DNHD1 – Dynein heavy chain domain-containing protein 1 in Homo sapiens

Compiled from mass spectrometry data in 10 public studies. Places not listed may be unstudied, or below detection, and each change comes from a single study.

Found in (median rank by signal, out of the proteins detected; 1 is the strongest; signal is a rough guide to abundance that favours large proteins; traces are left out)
  NCI-H292 cells  rank 230 of 6000 (1 study)
  KM12C cells  rank 2500 of 6800 (1 study)
  SW620 cells  rank 2500 of 6800 (1 study)
  KM12SM cells  rank 3200 of 6700 (1 study)
  JeKo-1 cells  rank 3900 of 5500 (1 study)
  lymphoma cell lines  rank 6000 of 9100 (1 study)

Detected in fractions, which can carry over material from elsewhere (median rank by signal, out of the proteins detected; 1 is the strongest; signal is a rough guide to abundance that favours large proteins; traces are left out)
  MRC-5 cells, membranes  rank 200 of 870 (1 study)

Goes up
  long-term estrogen deprivation vs parental regular medium, in human MCF7 breast cancer cells: 2.3-fold (n=3)

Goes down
  Alzheimer's disease vs age-matched controls, in angular gyrus of human brain, sarkosyl-insoluble fraction: 3.1-fold (n=44)
  rosiglitazone vs solvent control, in adipocytes differentiated in culture from stromal vascular fraction cells of human subcutaneous adipose tissue: 1.6-fold (n=7)
  iPSC 201B7 vs parental dermal fibroblasts, in human induced pluripotent stem cells 201B7 vs human dermal fibroblasts HDF1388 in culture: 9.9-fold (n=3)

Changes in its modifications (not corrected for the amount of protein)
  S4620 and/or Y4624 phosphorylation (Q96M86): 30 min anti-IgM stimulation vs unstimulated, both with DMSO solvent, in human BL-2 Burkitt lymphoma cells: 4-fold higher (n=2)